Title: Mus musculus P4ha1, Prolyl 4-hydroxylase subunit alpha-1 [Q60715] (entries 1 to 211 of 422)

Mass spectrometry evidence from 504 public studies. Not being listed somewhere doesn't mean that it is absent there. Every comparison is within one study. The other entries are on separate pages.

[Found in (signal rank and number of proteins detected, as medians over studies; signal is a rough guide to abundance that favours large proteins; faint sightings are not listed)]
• pericytes	no. 51 of 5000 (1 study)
• lymph node fibroblastic reticular cells	no. 40 of 2800 (1 study)
• lung fibroblasts	no. 65 of 7100 (1 study)
• cardiac endothelial cells	no. 37 of 2100 (1 study)
• MH22a cells	no. 130 of 6300 (1 study)
• skin fibroblasts	no. 130 of 5400 (1 study)
• trachea	no. 79 of 1300 (1 study)
• TtT/GF cells	no. 100 of 2000 (1 study)
• tenocytes	no. 200 of 6200 (1 study)
• pulmonary artery smooth muscle cells	no. 120 of 2200 (1 study)
• fibroblasts	no. 320 of 6400 (2 studies, 200 to 430)
• hepatoma cells	no. 400 of 8600 (1 study)
• cortical astrocytes	no. 270 of 3900 (2 studies, 220 to 310)
• MEF cells	no. 310 of 5100 (1 study)
• forepaw	no. 270 of 3500 (1 study)
• NCU10K cells	no. 300 of 3600 (1 study)
• lens	no. 280 of 3100 (2 studies, 270 to 300)
• Y1 cells	no. 310 of 3400 (1 study)
• liver sinusoidal endothelial cells	no. 440 of 6500 (1 study)
• NIH-3T3 cells	no. 370 of 4600 (8 studies, middle half 300 to 400)
• tendon	no. 270 of 2300 (3 studies, 120 to 1000)
• embryonic fibroblasts	no. 410 of 4800 (26 studies, middle half 270 to 540)
• orthotopic ovarian tumor	no. 180 of 930 (1 study)
• bEnd.3 cells	no. 440 of 5300 (2 studies, 320 to 560)
• KP-1 cells	no. 370 of 3600 (1 study)
• 3T3-L1 adipocytes	no. 360 of 3000 (1 study)
• cochlea	no. 260 of 1500 (1 study)
• spinal cord neural stem cells	no. 500 of 5400 (1 study)
• CLU177 cells	no. 450 of 4100 (1 study)
• C2C12 myotubes	no. 430 of 3700 (4 studies, 180 to 1000)
• cardiac outflow tract	no. 600 of 6200 (1 study)
• LLC cells	no. 570 of 5500 (1 study)
• E0771 cells	no. 600 of 6000 (1 study)
• pancreatic cancer cells	no. 670 of 7100 (1 study)
• embryo head	no. 700 of 7400 (1 study)
• C2C12 cells	no. 640 of 6100 (2 studies, 420 to 860)
• GT1-7 cells	no. 550 of 3700 (1 study)
• cultured microglia	no. 770 of 7000 (1 study)
• renal proximal tubule cells	no. 440 of 2000 (1 study)
• granulosa cells	no. 560 of 3200 (1 study)
• posterior presomitic mesoderm	no. 890 of 7400 (1 study)
• hematopoietic progenitor cells	no. 850 of 6600 (1 study)
• ML-1 cells	no. 890 of 7000 (1 study)
• back skin	no. 640 of 3600 (1 study)
• mIMCD-3 cells	no. 760 of 5100 (2 studies)
• RAW264.7 cells	no. 660 of 3800 (6 studies, 210 to 1700)
• sciatic nerve	no. 860 of 6400 (5 studies, 360 to 1700)
• MPC3 cells	no. 550 of 2500 (1 study)
• EpH4 cells	no. 470 of 1800 (1 study)
• MutuDC cells	no. 880 of 6400 (1 study)
• podocytes	no. 820 of 5500 (2 studies, 210 to 1400)
• calvarial osteoblasts	no. 790 of 4800 (1 study)
• T cells	no. 980 of 7400 (1 study)
• astrocytes	no. 990 of 6800 (2 studies, 980 to 1000)
• anterior presomitic mesoderm	no. 1000 of 7500 (1 study)
• diaphragm	no. 950 of 6100 (1 study)
• somites	no. 1100 of 7500 (1 study)
• embryo	no. 950 of 5700 (1 study)
• nucleus pulposus	no. 820 of 4300 (1 study)
• lymph node T cells	no. 1100 of 7000 (1 study)
• head	no. 960 of 5800 (1 study)
• immortalized macrophages	no. 740 of 3400 (2 studies, 700 to 790)
• N9 microglia	no. 1000 of 6300 (1 study)
• C2C12 myoblasts	no. 530 of 1700 (1 study)
• blood plasma	no. 660 of 2400 (1 study)
• KPK cells	no. 820 of 3700 (1 study)
• cytotoxic T cells	no. 1100 of 6600 (5 studies, 900 to 1900)
• activated splenocytes	no. 980 of 5000 (1 study)
• kidney medullary cells	no. 900 of 4200 (1 study)
• skin	no. 740 of 2700 (3 studies, 540 to 2000)
• MC3T3 cells	no. 320 of 480 (1 study)
• B16-F10 cells	no. 1200 of 7400 (1 study)
• lung adenocarcinoma cells	no. 1100 of 5500 (1 study)
• CT26 cells	no. 670 of 2100 (1 study)
• type II pneumocytes	no. 590 of 1600 (1 study)
• pancreatic epithelial cells	no. 1100 of 5400 (1 study)
• immortalized bone marrow-derived macrophages	no. 1000 of 4400 (5 studies, 500 to 2400)
• Pfa1 embryonic fibroblasts	no. 660 of 1900 (1 study)
• B16 cells	no. 1100 of 5600 (1 study)
• tail tendon	no. 750 of 2300 (1 study)
• Neuro-2a cells	no. 1200 of 5200 (4 studies, 630 to 3400)
• Pfa1 cells	no. 1000 of 4100 (1 study)
• retinal progenitor cells	no. 1100 of 4700 (1 study)
• Ba/F3 cells	no. 1200 of 5300 (2 studies, 530 to 1900)
• activated T cells	no. 800 of 2300 (1 study)
• J774A.1 cells	no. 1300 of 5900 (1 study)
• ovary	no. 1500 of 6900 (2 studies, 1300 to 1700)
• CD8+ T cells	no. 1400 of 6600 (13 studies, middle half 900 to 2600)
• BV-2 cells	no. 1400 of 6100 (4 studies, 800 to 1600)
• colon epithelium (Mus musculus with Citrobacter rodentium)	no. 1400 of 6300 (1 study)
• visceral adipose tissue	no. 1500 of 6300 (2 studies, 1400 to 1500)
• primary myoblasts	no. 1300 of 5000 (2 studies, 860 to 1700)
• pancreatic ductal adenocarcinoma xenograft (Homo sapiens with Mus musculus)	no. 1000 of 2800 (1 study)
• osteoclasts	no. 1100 of 3400 (1 study)
• Th17 cells	no. 1300 of 4600 (2 studies, 1100 to 1500)
• cancer-associated fibroblasts	no. 1400 of 5500 (1 study)
• spinal cord macrophages	no. 1800 of 8400 (1 study)
• small intestine	no. 1600 of 6900 (1 study)
• lung tumor	no. 1400 of 5000 (2 studies, 1000 to 1700)
• RAW264.7 cells (Mus musculus with Streptococcus suis)	no. 1100 of 2800 (1 study)
• microglia	no. 1500 of 5600 (10 studies, middle half 1300 to 2100)
• skeletal muscle	no. 1500 of 5200 (4 studies, 620 to 1900)
• splenic red pulp macrophages	no. 1600 of 6400 (1 study)
• cortical thymic epithelial cells	no. 1100 of 2900 (1 study)
• muscle stem cells	no. 1600 of 5900 (2 studies, 1200 to 2000)
• blastocyst	no. 1400 of 4300 (4 studies, 990 to 1800)
• stomach	no. 1900 of 7700 (3 studies, 1300 to 4200)
• spinal cord stem cell cultures	no. 1500 of 4900 (1 study)
• NSC-34 cells	no. 1700 of 6300 (1 study)
• bone marrow-derived macrophages	no. 1600 of 5600 (10 studies, middle half 1100 to 1700)
• mast cells	no. 1800 of 6600 (1 study)
• IMG microglial cells	no. 1900 of 7700 (2 studies, 1800 to 2000)
• spermatogonia	no. 1700 of 5900 (2 studies, 1300 to 2100)
• neural progenitor cells	no. 1500 of 4600 (2 studies, 720 to 2300)
• MIN6 cells	no. 1600 of 5600 (2 studies, 950 to 2300)
• macrophages	no. 1600 of 5500 (2 studies, 1100 to 2100)
• LM3 cells	no. 1700 of 5800 (1 study)
• T-cell blasts	no. 1400 of 4100 (1 study)
• Hepa 1-6 cells	no. 1800 of 6100 (2 studies, 1600 to 1900)
• liver endothelial cells	no. 1400 of 4100 (1 study)
• Th2 cells	no. 1900 of 7200 (2 studies, 1300 to 2600)
• left atrium	no. 1700 of 5300 (2 studies)
• thoracic aorta	no. 2100 of 7900 (1 study)
• aorta	no. 1500 of 4000 (4 studies, 1300 to 1900)
• heart left ventricle	no. 1500 of 4200 (3 studies, 1300 to 2200)
• right atrium	no. 1700 of 5500 (2 studies)
• neuroblastoma tumor	no. 2100 of 8200 (2 studies, 1400 to 2900)
• back skin dermis	no. 1000 of 1900 (1 study)
• subcutaneous adipose tissue	no. 1900 of 6200 (2 studies, 1800 to 1900)
• muscle-tendon junction	no. 1400 of 3400 (1 study)
• γδT17 cells	no. 1800 of 6100 (1 study)
• Hoxb8-FL cells	no. 1200 of 2600 (1 study)
• iKras PDAC cells	no. 1700 of 5100 (1 study)
• dorsal root ganglion	no. 2100 of 7900 (3 studies, 700 to 2700)
• neocortex	no. 1700 of 5100 (1 study)
• abscess interface (Mus musculus with Staphylococcus aureus)	no. 1100 of 2200 (1 study)
• aortic arch	no. 990 of 1700 (1 study)
• Hoxb8-derived macrophages	no. 1700 of 5100 (2 studies, 1700 to 1800)
• colon epithelial cells	no. 2000 of 6800 (3 studies, 1400 to 2700)
• lung tumor-derived cells	no. 1100 of 1800 (1 study)
• kidney abscess (Mus musculus with Staphylococcus aureus)	no. 1200 of 2100 (1 study)
• forebrain	no. 2200 of 7600 (1 study)
• hippocampal neurons	no. 2200 of 7300 (2 studies, 1700 to 2700)
• gastruloids	no. 1800 of 5000 (1 study)
• CGR8 cells	no. 2000 of 6000 (1 study)
• blood progenitor cells	no. 2400 of 8300 (1 study)
• lung	no. 1900 of 5400 (20 studies, middle half 1500 to 2400)
• cecal submucosal edema	no. 1200 of 2100 (1 study)
• alveolar type 2 cells	no. 1600 of 3700 (1 study)
• peritoneal macrophages	no. 2200 of 6800 (1 study)
• cardiomyocytes	no. 1700 of 3900 (2 studies, 1000 to 2300)
• blood myeloid cells	no. 2100 of 6000 (1 study)
• primary neurons	no. 2600 of 9200 (1 study)
• paw skin	no. 2200 of 6900 (2 studies, 1900 to 2600)
• neural stem cells	no. 1700 of 4000 (3 studies, 420 to 3000)
• B cells	no. 2400 of 7500 (1 study)
• ear dermis	no. 1200 of 2000 (1 study)
• cortico-hippocampal neurons	no. 1700 of 3800 (1 study)
• BMA3.1A7 cells	no. 2100 of 5500 (1 study)
• morula	no. 1900 of 4300 (2 studies, 780 to 3000)
• colon	no. 2600 of 8200 (4 studies, 2100 to 3400)
• gonadal white adipocytes	no. 2500 of 7600 (1 study)
• tibialis anterior muscle	no. 1600 of 3000 (1 study)
• RIL-175 cells	no. 1300 of 1900 (1 study)
• retina	no. 2500 of 7300 (3 studies, 2400 to 4100)
• brain endothelial cells	no. 2000 of 4300 (5 studies, 1000 to 2100)
• cortex	no. 2500 of 6700 (1 study)
• induced regulatory T cells	no. 1900 of 3800 (1 study)
• superior mesenteric artery	no. 1500 of 2400 (1 study)
• aortic root	no. 1500 of 2400 (1 study)
• small cell lung cancer cells	no. 2400 of 5700 (1 study)
• bone marrow-derived dendritic cells	no. 1600 of 2600 (1 study)
• heart	no. 2100 of 4200 (24 studies, middle half 1500 to 2500)
• subcutaneous white adipose tissue	no. 2500 of 6100 (3 studies, 2300 to 2600)
• testis	no. 2500 of 5900 (7 studies, 1300 to 3500)
• embryonic stem cells	no. 2400 of 5100 (22 studies, middle half 1400 to 2800)
• pre-B cells	no. 1800 of 3100 (1 study)
• kidney glomerulus	no. 3100 of 8800 (1 study)
• epididymal white adipose tissue	no. 2500 of 5500 (4 studies, 1700 to 2900)
• muscle satellite cells	no. 1800 of 2700 (1 study)
• mesangial cells	no. 2000 of 3500 (1 study)
• mixed forebrain culture	no. 2000 of 3300 (1 study)
• forebrain excitatory neurons	no. 2300 of 4700 (1 study)
• adipose tissue	no. 2800 of 6500 (1 study)
• right ventricle	no. 2400 of 5000 (2 studies, 2100 to 2800)
• cortical neurons (Mus musculus with West Nile virus)	no. 2400 of 4800 (1 study)
• glomerulus	no. 2500 of 5100 (4 studies, 2000 to 3000)
• cortical neurons	no. 2600 of 5800 (6 studies, 1700 to 3100)
• kidney	no. 2700 of 5800 (18 studies, middle half 2400 to 3200)
• liver-recruited macrophages	no. 2400 of 4600 (1 study)
• hepatocytes	no. 3000 of 7100 (2 studies, 2300 to 3700)
• cortical GFP-negative cells	no. 2300 of 3900 (2 studies, 1800 to 2700)
• pluripotent stem cells	no. 3000 of 7000 (1 study)
• glomeruli	no. 3600 of 9700 (1 study)
• pancreatic islets	no. 3100 of 7200 (4 studies, 1600 to 4200)
• bone marrow inflammatory monocytes	no. 3100 of 6700 (1 study)
• hippocampus	no. 3100 of 6700 (7 studies, 2200 to 4500)
• glomerular endothelial cells	no. 2400 of 4000 (1 study)
• brown adipose tissue	no. 2900 of 6000 (4 studies, 1300 to 3400)
• calvaria	no. 2500 of 4600 (1 study)
• jejunum	no. 2800 of 5400 (3 studies, 2300 to 3700)
• intestinal organoids	no. 2800 of 5300 (2 studies, 2600 to 2900)
• spleen	no. 3300 of 7500 (9 studies, middle half 3200 to 4000)
• left ventricle	no. 2700 of 4900 (3 studies, 1700 to 3000)
• inhibitory forebrain neurons	no. 2400 of 3800 (1 study)
• cortical cultures (Mus musculus with Human alphaherpesvirus 1)	no. 2500 of 4100 (1 study)
• gonadal adipose tissue	no. 3200 of 6400 (1 study)
• muscle	no. 2300 of 3500 (1 study)
• soleus muscle	no. 2800 of 5000 (2 studies, 2500 to 3100)
• spleen T cells	no. 2300 of 3300 (1 study)
• peritoneal exudate cells	no. 2800 of 4700 (1 study)